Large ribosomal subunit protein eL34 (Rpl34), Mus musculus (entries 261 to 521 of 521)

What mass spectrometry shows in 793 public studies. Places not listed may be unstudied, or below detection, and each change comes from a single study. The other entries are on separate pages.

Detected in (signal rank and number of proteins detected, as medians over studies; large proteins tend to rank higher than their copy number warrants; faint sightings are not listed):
* muscle [rank 1100 of 3500 (2 studies, 930 to 1300)]
* lymph node fibroblastic reticular cells [rank 970 of 2800 (1 study)]
* KP-1 cells [rank 1100 of 3600 (1 study)]
* brain endothelial cells [rank 1200 of 4300 (5 studies, 360 to 3100)]
* alveolar type 2 cells [rank 1200 of 3700 (1 study)]
* B cells [rank 1500 of 6000 (3 studies, 480 to 2000)]
* hypothalamus [rank 1200 of 3900 (9 studies, middle half 990 to 1300)]
* embryo head [rank 1600 of 7400 (1 study)]
* pulmonary artery smooth muscle cells [rank 910 of 2200 (1 study)]
* hippocampal graft (Homo sapiens with Mus musculus) [rank 1700 of 7600 (1 study)]
* spermatocytes [rank 1600 of 7000 (1 study)]
* forepaw [rank 1200 of 3500 (1 study)]
* lung tumor [rank 1400 of 5000 (2 studies, 420 to 2400)]
* cardiac endothelial cells [rank 930 of 2100 (1 study)]
* primary hepatocytes [rank 1400 of 4900 (2 studies, 610 to 2300)]
* heart [rank 1300 of 3800 (30 studies, middle half 950 to 1500)]
* brain [rank 1500 of 5300 (38 studies, middle half 980 to 2100)]
* MII oocytes [rank 1500 of 5200 (3 studies, 800 to 1800)]
* pelvis [rank 1700 of 6100 (1 study)]
* late 2-cell embryo [rank 1600 of 5200 (2 studies, 1000 to 2100)]
* thalamus [rank 2000 of 8800 (1 study)]
* visceral adipose tissue [rank 1700 of 6300 (2 studies, 1100 to 2300)]
* diaphragm [rank 1700 of 6100 (1 study)]
* metaphase II oocytes [rank 900 of 1600 (1 study)]
* lung neutrophils [rank 1400 of 4000 (2 studies, 1100 to 1700)]
* muscle satellite cells [rank 1200 of 2700 (1 study)]
* forearm bone [rank 1800 of 6400 (1 study)]
* subcutaneous adipose tissue [rank 1800 of 6200 (2 studies, 1100 to 2500)]
* spinal cord stem cell cultures [rank 1600 of 4900 (1 study)]
* flexor digitorum brevis muscle [rank 940 of 1700 (1 study)]
* cortical cultures (Mus musculus with Human alphaherpesvirus 1) [rank 1500 of 4100 (1 study)]
* KPK cells [rank 1400 of 3700 (1 study)]
* hippocampus [rank 1600 of 4400 (33 studies, middle half 1100 to 1900)]
* aorta [rank 1500 of 4000 (4 studies, 740 to 2100)]
* NCU10K cells [rank 1500 of 3600 (1 study)]
* pericytes [rank 1700 of 5000 (1 study)]
* peripheral nerve [rank 1300 of 2900 (1 study)]
* triceps brachii muscle [rank 1100 of 2000 (1 study)]
* type II pneumocytes [rank 1000 of 1600 (1 study)]
* femur [rank 2000 of 6200 (1 study)]
* 1-cell embryo [rank 1100 of 2000 (2 studies, 730 to 1600)]
* prefrontal cortex [rank 1900 of 5600 (4 studies, 1100 to 2200)]
* liver-recruited macrophages [rank 1800 of 4600 (1 study)]
* activated CD4+ T cells [rank 1800 of 4400 (1 study)]
* medial prefrontal cortex [rank 1300 of 2400 (1 study)]
* neural retina [rank 2200 of 6200 (2 studies, 1500 to 2800)]
* monocytic MDSCs [rank 1200 of 1900 (1 study)]
* cerebrospinal fluid [rank 1300 of 2000 (2 studies, 1200 to 1500)]
* synovial fluid [rank 1300 of 2000 (1 study)]
* cortex [rank 2000 of 4200 (1 study)]
* gonadal adipose tissue [rank 2500 of 6400 (1 study)]
* spleen T cells [rank 1800 of 3300 (1 study)]
* germinal vesicle oocytes [rank 1900 of 3800 (2 studies, 620 to 3200)]
* full-grown oocytes [rank 1500 of 2200 (1 study)]
* liver endothelial cells [rank 2100 of 4100 (1 study)]
* cortical thymic epithelial cells [rank 1800 of 2900 (1 study)]
* mixed forebrain culture [rank 2000 of 3300 (1 study)]
* cortical neurons (Mus musculus with West Nile virus) [rank 2400 of 4800 (1 study)]
* heart infarct border zone [rank 1900 of 2900 (1 study)]
* nucleus pulposus [rank 2600 of 4300 (1 study)]
* astrocytes [rank 3700 of 6800 (2 studies, 2500 to 4900)]
* lung fibroblasts [rank 4000 of 7100 (1 study)]
* large intestine [rank 4600 of 7300 (1 study)]

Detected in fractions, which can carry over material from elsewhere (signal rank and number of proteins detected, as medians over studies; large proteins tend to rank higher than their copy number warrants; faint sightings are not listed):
* stem cells, chromatin [rank 33 of 4300 (1 study)]
* Engelbreth-Holm-Swarm sarcoma, extracellular matrix [rank 30 of 1600 (1 study)]
* small intestinal epithelial cells, cytosol [rank 65 of 4900 (1 study)]
* mesothelial cells, cytosol [rank 65 of 4200 (1 study)]
* pluripotent stem cells, chromatin [rank 78 of 5600 (1 study)]
* hepatic stellate cells, cytosol [rank 63 of 3100 (1 study)]
* neocortex, polysomes [rank 53 of 2000 (1 study)]
* neocortex, 80S ribosomes [rank 63 of 2200 (1 study)]
* MC3T3-E1 cells, matrix vesicles [rank 60 of 1600 (1 study)]
* bone marrow-derived dendritic cells, phagosomes [rank 71 of 2300 (1 study)]
* leptotene/zygotene spermatocytes, chromatin [rank 65 of 1700 (1 study)]
* mesothelial cells, membranes [rank 140 of 6000 (1 study)]
* embryonic stem cells, ribosome-associated proteins [rank 53 of 730 (1 study)]
* small intestinal epithelial cells, membranes [rank 160 of 6400 (1 study)]
* tail tendon, high salt/SDS extract [rank 72 of 1100 (1 study)]
* B16-F10 cells, protein aggregates [rank 85 of 1400 (1 study)]
* embryonic tissues, ribosomes [rank 56 of 570 (1 study)]
* GT1-7 cells, mitochondria [rank 140 of 3400 (1 study)]
* iKras PDAC cells, RNA-bound proteins (OOPS interface) [rank 120 of 2200 (1 study)]
* forebrain, ribosome-enriched fraction [rank 51 of 400 (1 study)]
* cytotoxic T cells, culture medium [rank 90 of 1000 (1 study)]
* hepatic stellate cells, membranes [rank 190 of 3900 (1 study)]
* Neuro-2a cells, soluble fraction [rank 110 of 1300 (1 study)]
* inferior colliculus, synaptosome-enriched P2 fraction [rank 220 of 4700 (1 study)]
* embryonic stem cells, mitotic chromosomes [rank 180 of 3100 (1 study)]
* pancreas, extracellular matrix-enriched fraction [rank 120 of 1200 (1 study)]
* embryonic stem cells, ribosome pellet [rank 96 of 730 (1 study)]
* liver, extracellular matrix [rank 190 of 2800 (1 study)]
* bone marrow, cytoplasm [rank 330 of 7300 (1 study)]
* embryonic stem cells, cytosol [rank 220 of 3300 (1 study)]
* heart left ventricle, soluble fraction [rank 250 of 3800 (1 study)]
* Matrigel, extracellular matrix [rank 91 of 460 (1 study)]
* thymus, ribosomes [rank 64 of 230 (1 study)]
* GT1-7 cells, light organelle pellet [rank 250 of 3500 (1 study)]
* cortical neuron soma, soma [rank 320 of 5800 (1 study)]
* C2C12 cells, cytoplasm [rank 360 of 6900 (1 study)]
* kidney, ribosomes [rank 77 of 310 (1 study)]
* brain microvessels, microvascular fragments [rank 460 of 9100 (1 study)]
* MH-S cells, extracellular vesicles [rank 320 of 4300 (1 study)]
* brown adipocytes, mitochondria [rank 280 of 3200 (1 study)]
* bone marrow neutrophils, neutrophil extracellular traps [rank 340 of 4600 (1 study)]
* hippocampus, P2 membrane fraction [rank 270 of 2900 (1 study)]
* tail tendon, soluble fraction [rank 260 of 2600 (1 study)]
* brain, ribosomes [rank 98 of 340 (1 study)]
* cancer-associated fibroblasts, culture medium [rank 320 of 3400 (1 study)]
* RAW264.7 cells, exosomes [rank 150 of 790 (1 study)]
* liver, membranes [rank 330 of 3500 (1 study)]
* E0771 LM2 cells, plasma membrane [rank 320 of 3300 (1 study)]
* macrophages, ribosomes [rank 220 of 1400 (1 study)]
* pachytene/diplotene/diakinesis spermatocytes, chromatin [rank 270 of 2000 (1 study)]
* induced regulatory T cells, cell surface [rank 290 of 2400 (1 study)]
* bone marrow, membranes [rank 580 of 8500 (1 study)]
* skeletal muscle, insoluble fraction [rank 260 of 1800 (1 study)]
* brain, extracellular vesicles [rank 390 of 3700 (1 study)]
* cortical neurons, membranes [rank 290 of 1900 (1 study)]
* testis, 80S ribosomes [rank 250 of 1400 (1 study)]
* J774 macrophages, light membranes [rank 390 of 3100 (1 study)]
* RAW264.7 cells, extracellular vesicles [rank 210 of 930 (1 study)]
* embryonic stem cells, chromatin [rank 440 of 3500 (4 studies, 300 to 1100)]
* cerebral cortex, cytosol [rank 670 of 8200 (1 study)]
* K7M2 cells, extracellular vesicles [rank 200 of 700 (1 study)]
* C2C12 myotubes, culture medium [rank 260 of 1200 (1 study)]
* liver, mitochondria [rank 390 of 2300 (4 studies, 220 to 680)]
* heart, decellularized extracellular matrix [rank 430 of 2600 (1 study)]
* brain, pericentric heterochromatin [rank 450 of 2800 (1 study)]
* brain, nucleus [rank 470 of 3100 (1 study)]
* liver, nucleus [rank 450 of 2800 (1 study)]
* spinal cord, insoluble fraction [rank 550 of 3800 (1 study)]
* embryonic stem cells, acid-extracted histones [rank 320 of 1200 (1 study)]
* embryonic stem cells, nucleus [rank 690 of 5400 (2 studies, 410 to 970)]
* heart, membranes [rank 480 of 2700 (1 study)]
* dental epithelium, nucleus [rank 420 of 2000 (1 study)]
* hippocampus, autophagic vesicles [rank 410 of 1800 (1 study)]
* brain endothelial cells, extracellular vesicles [rank 670 of 4900 (1 study)]
* embryonic fibroblasts, chromatin gradient fraction 2 [rank 430 of 1900 (1 study)]
* bone marrow neutrophils, neutrophil extracellular traps (Mus musculus with SFTS virus) [rank 660 of 4200 (1 study)]
* liver, post-nuclear supernatant [rank 680 of 3800 (1 study)]
* liver, pericentric heterochromatin [rank 510 of 2100 (1 study)]
* hippocampus, cytosol [rank 980 of 7800 (1 study)]
* brown adipose tissue, mitochondria [rank 740 of 4300 (1 study)]
* retina, membranes [rank 730 of 4200 (1 study)]
* liver, nuclear extract [rank 930 of 6500 (1 study)]
* T-cell blasts, exosomes [rank 650 of 3100 (1 study)]
* brain endothelial cells, culture medium [rank 540 of 2000 (1 study)]
* embryonic fibroblasts, membranes [rank 750 of 3700 (1 study)]
* retina photoreceptor segments, photoreceptor segments [rank 680 of 3000 (1 study)]
* forebrain excitatory neurons, nucleus [rank 580 of 2100 (1 study)]
* SCLC cells, extracellular vesicles [rank 610 of 2300 (1 study)]
* dermal microvascular endothelial cells, extracellular vesicles [rank 740 of 3300 (1 study)]
* T-cell blasts, T-cell immunological synaptosomes [rank 760 of 3300 (1 study)]
* C2C12 cells, nucleus [rank 1000 of 5800 (1 study)]
* skeletal muscle, soluble fraction [rank 780 of 3100 (1 study)]
* epiblast stem cells, chromatin [rank 1000 of 4000 (1 study)]
* embryonic stem cells, nuclear extract [rank 1000 of 3800 (1 study)]
* cerebral cortex, synaptosomes [rank 1500 of 8100 (1 study)]
* kidney, nuclear extract [rank 1500 of 7200 (1 study)]
* hippocampus, synaptosomes [rank 1300 of 5000 (3 studies, 370 to 1400)]
* gonadal white adipocytes, culture medium [rank 1600 of 6900 (1 study)]
* lung, nuclear extract [rank 1900 of 7400 (1 study)]
* striatum, synaptosomes [rank 2100 of 7800 (1 study)]

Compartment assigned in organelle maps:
* ribosome [kidney, liver, tibialis anterior muscle]

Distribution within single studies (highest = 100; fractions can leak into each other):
* liver 100, kidney 48, brain 31
* thymus 100, spleen 90, lung 16, kidney 6
* blastocyst 100, morula 51, 8-cell embryo 35, late 1-cell embryo 25, down to late 2-cell embryo 17
* liver 100, kidney 52, brain 28
* spleen 100, bone marrow 79, liver 66, heart 36, down to brain 8
* paw skin 100, dorsal root ganglion 53, dorsal spinal cord 17, sciatic nerve 15
* fractions of neural stem cells: cytosol 100, whole 54, nucleus 20
* fractions of 4T1 cells: 2800 g pellet 100, small extracellular vesicles 99, large extracellular vesicles 81, blebbisomes 14, down to motile vesicles 2

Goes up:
* mouse oocytes and preimplantation embryos | 8-cell embryo vs 4-cell embryo | 2-fold (n=3)
* aorta of Ldlr-deficient mice | high-fat diet vs regular chow diet, 6 months | 1.6-fold (n=4)
* primary B cells from mouse lymph nodes, activated in culture | LPS + IL-4 stimulation vs naive | 2-fold (n=3)
* primary B cells from mouse lymph nodes | activated vs naive | 2.3-fold (n=3)
* CD19+ B cells sorted from lymph nodes of adult C57BL/6 mice | LPS and IL-4 (24 h) vs naive | 2.5-fold (n=3)
* splenic CD23+ B cells from mice, purified and stimulated in vitro | TLR9 ligand added vs none, in wild-type B cells stimulated with anti-IgM and anti-CD40 | 1.4-fold (n=4)
* B cells purified from lymph nodes of adult C57BL/6 mice | anti-CD40 (40 h) vs naive | 2.3-fold (n=3)
* B cells purified from lymph nodes of adult C57BL/6 mice | anti-CD40 + IL-4 (40 h) vs naive | 2.3-fold (n=3)
* B cells purified from lymph nodes of adult C57BL/6 mice | anti-IgM (40 h) vs naive | 4.4-fold (n=3)
* B cells purified from lymph nodes of adult C57BL/6 mice | anti-IgM + anti-CD40 (40 h) vs naive | 4.3-fold (n=3); this study has 2 more such comparisons
* membrane fraction of bone marrow cells from INR leukemic mice co-cultured with bone marrow endothelial cells | Compound 27 Elovl1 inhibitor (7 days) vs vehicle | 1.9-fold (n=3)
* brown adipose tissue of adult male C57BL/6J mice | diet-induced obesity (high-fat diet) vs normal chow control | 1.5-fold (n=6)
* CD8+ T cells from wild-type mice | CD3/CD28 stimulation for 48 h vs not stimulated, Foxk1 knockout | 1.7-fold (n=4)
* decellularized extracellular matrix of colon from mice | DSS colitis day 80 vs healthy | 1.8-fold (n=5)
* distal colon of mice | treated vs untreated | 1.6-fold (n=8)
* cultured early preimplantation embryos of mice | cycloheximide (9 h) vs untreated (9 h) | 2.2-fold (n=2)
* cultured early preimplantation embryos of mice | MG132 (9 h) vs untreated (9 h) | 2.3-fold (n=2)
* ribosome-associated proteins enriched by RAPIDASH from mouse E14 embryonic stem cells vs ribosome-containing sucrose cushion pellet from mouse E14 embryonic stem cells | RAPIDASH eluate vs sucrose cushion pellet | 1.7-fold (n=3)
* mouse embryonic stem cell-derived gastruloids | 48 h vs 0 h | 1.6-fold (n=3)
* mouse embryonic stem cell-derived gastruloids | 72 h vs 0 h | 1.8-fold (n=3)
* mouse embryonic stem cell-derived gastruloids | 96 h vs 0 h | 1.6-fold (n=3)
* medium conditioned for 24 h by gonadal white adipose tissue adipocytes from high-fat-diet-fed mice | medium from Atg7 knockout adipocytes vs medium from wild type adipocytes, both on high-fat diet | 2-fold (n=4)
* hearts of 26-day-old Bud23 fl/fl mice | Bud23 knockout (Mck-Cre) vs Cre-negative littermate control | 1.8-fold (n=3)
* heart tissue of mice | heterozygous Chchd10 mutant knock-in vs wild type | 1.6-fold (n=4)
* intestinal epithelial cells isolated from the colon of mice | wild-type Citrobacter rodentium infection vs uninfected | 1.3-fold (n=2)
* extracellular vesicles from J774 mouse macrophage cultures | Coxiella burnetii infection vs uninfected | 2.3-fold
* kidney of adult male C57BL/6 mice | sepsis-associated acute kidney injury vs sepsis without kidney injury, both 24 h after LPS | 1.6-fold (n=6)
* mitochondria isolated from liver of adult C3H/HeJ mice | DEN-induced tumor vs saline-treated liver | 1.5-fold (n=8)
* liver of C57BL/6N-background mice | Apc/Smad4 intestinal cancer cachexia vs wild-type littermates, males | 1.3-fold (n=2)
* liver of BALB/c nude mice | SEKI melanoma xenograft cachexia vs tumour-free controls, females | 1.3-fold (n=2)
* CD11b-positive microglia isolated from cerebrum of mice | APP NL-G-F knock-in vs wild type, 12 months old | 2.1-fold (n=3)
* mouse oocytes and pre-implantation embryos, zona pellucida removed | morula vs 8-cell embryo | 4.9-fold (n=2)
* naive CD4+ T cells purified from spleens of mice | 24 h activation with anti-CD3/CD28 vs resting, young mice | 1.9-fold (n=3)
* mouse NIH/3T3 fibroblasts | cycloheximide vs control | 2-fold (n=4)
* primary hepatocytes isolated from liver of adult male C57BL/6NTac mice and 2D-cultured vs liver of adult male C57BL/6NTac mice | 24 h 2D culture of primary hepatocytes vs whole liver | quantified only in Cultured 24 h (n=8)
* sorted male germ cells from mouse testis | round spermatids vs late diplotene spermatocytes | 2.1-fold (n=3)
* flow-sorted splenic CD4+ T cells from Plasmodium chabaudi-infected mice at day 6 of infection | activated (CD11a-positive) vs control (CD11a-negative) CD4+ T cells, in P2rx7 knockout mice | 1.8-fold (n=3)
* tears of adult female mice | corneal abrasion (18 h) vs basal, in Pax6+/+ mice | 1.7-fold (n=5)
* visceral white adipose tissue of adult male C57BL/6 mice | high-fat diet in low responders vs control diet | 1.7-fold (n=6)

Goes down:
* conditioned medium of lethally irradiated mouse 3T3-J2 fibroblast feeder cells | low-quality vs standard-quality feeder layer, medium at 16 h | 2.1-fold (n=3)
* secreted proteins in concentrated culture supernatant of mouse 9091 pancreatic cancer cells | trametinib plus nintedanib (3 days) vs untreated | 1.6-fold (n=3)
* secreted proteins in concentrated culture supernatant of mouse 9091 pancreatic cancer cells | trametinib plus nintedanib (7 days) vs untreated | 1.6-fold (n=3)
* splenic follicular B cells from mice, sorted and activated in culture with anti-IgM and IL-4 for 24 h | Myc knockout vs control | 2.2-fold (n=3)
* brain of C57BL/6J mice | 4 weeks vs 1 week of age | 1.8-fold (n=9)
* immortalized mouse embryonic fibroblasts | Lonp1 siRNA knockdown vs non-targeting siRNA, both in Clpp knockout cells | 1.5-fold (n=3)
* chromatin purified by SPACE from 46C mouse embryonic stem cells | 2i + LIF medium vs serum + LIF medium | 1.7-fold (n=2)
* Percoll-purified mitochondria from hearts of mice | Polrmt knockout vs control | 1.6-fold (n=9)
* neutrophils differentiated from mouse Hoxb8 cells for 4 days vs mouse Hoxb8 cell-derived progenitors, before differentiation | day 4 neutrophils vs day 0 progenitors, control cells | 2.2-fold (n=3)
* kidney of adult male C57Bl6 mice | 30% caloric restriction vs ad libitum feeding, both with vehicle | quantified only in ad libitum (n=5)
* mouse kidney medullary (KM) cells | ethanol vs untreated, in Bbs4 knockout cells | 1.6-fold (n=3)
* whole lenses of postnatal day 30 C57BL/6J mice vs whole lenses of postnatal day 1 C57BL/6J mice | postnatal day 30 vs postnatal day 1, wild type | 1.3-fold (n=3)
* liver of mice | high-fat diet vs normal chow diet | 1.5-fold (n=8)
* quiescent primary lung fibroblasts from mice, grown to confluence in culture | 450 mOsm/l medium vs 350 mOsm/l control, both at 37 °C | 1.6-fold (n=2)
* matrix vesicles isolated from extracellular matrix of MC3T3-E1 mouse osteoblast cultures | day 21 vs day 7 of osteogenic differentiation | 7.3-fold (n=3)
* mouse MH22a hepatoma cells | tirapazamine-resistant subline (kept in 5 µM tirapazamine) vs parental line | 1.5-fold (n=3)
* islets of Langerhans from young adult mice | beta-cell Atg7 knockout vs littermate control | 1.3-fold (n=3)
* tibialis anterior skeletal muscle of adult mice | p300/CBP double knockout (day 5) vs wild type | 1.4-fold (n=3)
* superior mesenteric artery of 14-week-old mice | smooth muscle-specific LRP1 knockout vs wild type | 2.2-fold (n=4)

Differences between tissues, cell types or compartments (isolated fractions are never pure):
* extracellular vesicles from mouse 4T1 breast cancer cells | MoVes vs small EVs | 38-fold lower (n=3)
* extracellular vesicles from mouse 4T1 breast cancer cells | MoVes vs large EVs | 40-fold lower (n=3)
* Mus musculus | brain capillary fraction vs whole brain lysate | 1.7-fold higher (n=4)
* Mus musculus | isolated brain endothelial cells vs full brain tissue | 3.4-fold higher (n=4)
* Mus musculus | GFP-positive interneurons vs GFP-negative cells, both from sham mice | 1.6-fold higher (n=6)
* Mus musculus | dorsal spinal cord vs dorsal root ganglia | 3.1-fold lower (n=6)
* Mus musculus | kidney vs brain | 1.5-fold higher (n=2)
* Mus musculus | kidney vs brain | 1.8-fold higher (n=2)
* Mus musculus nuclear extract | kidney vs liver, ZT4 | 1.5-fold lower (n=3)
* Mus musculus nuclear extract | kidney vs liver, ZT7 | 2.2-fold lower (n=3)
* heart tissue of mice | left atrium vs left ventricle | 2.2-fold lower (n=3)
* Mus musculus | liver vs kidney | 1.5-fold higher (n=4)
* Mus musculus | liver vs brain | 3.2-fold higher (n=2)
* Mus musculus | liver vs brain | 3.5-fold higher (n=2)
* Mus musculus | lung vs kidney | 2.4-fold higher (n=3)
* Mus musculus nuclear extract | lung vs liver, ZT7 | 5.4-fold lower (n=3)
* mouse neural stem cells | nucleus vs whole cell input | 2.6-fold lower (n=4)
* mouse neural stem cells | nucleus vs cytosol | 5-fold lower (n=4)
* Mus musculus | sorted mast cells vs total peritoneal exudate cells | 2.1-fold lower (n=6)
* Mus musculus | outer nuclear layer vs photoreceptor segments, in control mice | 2.2-fold lower (n=6)
* myosin-heavy-chain-immunolabeled, laser-microdissected skeletal muscle fibers from soleus and tibialis anterior of wild-type mice | type IIx vs type I fibers | 1.6-fold lower (n=13)
* myosin-heavy-chain-immunolabeled, laser-microdissected skeletal muscle fibers from soleus and tibialis anterior of wild-type mice | type IIx vs type IIb fibers | 1.5-fold lower (n=13)
* Mus musculus T-cell blasts | TIS vs parental cell lysate | 2.4-fold lower (n=3)

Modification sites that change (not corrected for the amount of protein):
* S113 phosphorylation (Q9D1R9): cultured hippocampal neurons from mouse embryos (DIV21) | high KCl (56 mM, 5 min) vs low KCl (5.6 mM, 5 min) | 1.5-fold higher (n=4)
* S113 phosphorylation (Q9D1R9): hippocampus of adult male C57BL/6N mice | pilocarpine-induced status epilepticus vs mock treatment, both 4 h after, diazepam given to both | 1.7-fold higher (n=4)
* S12 phosphorylation (Q9D1R9): 3T3-L1 adipocytes differentiated in culture from fibroblasts | BCNU and auranofin (2 h) vs untreated, both stimulated with insulin | 1.9-fold higher (n=4)
* S12 phosphorylation (Q9D1R9): mouse Ba/F3 cells expressing FLT3-ITD with the insertion in the juxtamembrane domain | quizartinib (24 h) vs untreated | 1.9-fold higher (n=4)
* S12 phosphorylation (P49207): Erk1-knockout, Erk2-null mouse embryonic stem cells expressing analogue-sensitive Erk2 Q103A and inducible cRAF-ErT2 | 4OHT induction of cRAF-ErT2 (2 h) vs non-induced, both with DMSO | 1.9-fold higher (n=3)
* S12 phosphorylation (P49207): Erk1-knockout, Erk2-null mouse embryonic stem cells expressing analogue-sensitive Erk2 Q103A and inducible cRAF-ErT2 | 1-NM-PP1 vs DMSO pretreatment, both with 4OHT induction | 2-fold lower (n=3)
* S12 phosphorylation (Q9D1R9): quiescent primary lung fibroblasts from mice, grown to confluence in culture | 32 °C vs 37 °C, both in 350 mOsm/l medium | 2.4-fold lower (n=2)
* S81 phosphorylation (Q9D1R9): quiescent primary lung fibroblasts from mice, grown to confluence in culture | 32 °C vs 37 °C, both in 350 mOsm/l medium | 2.2-fold lower (n=2)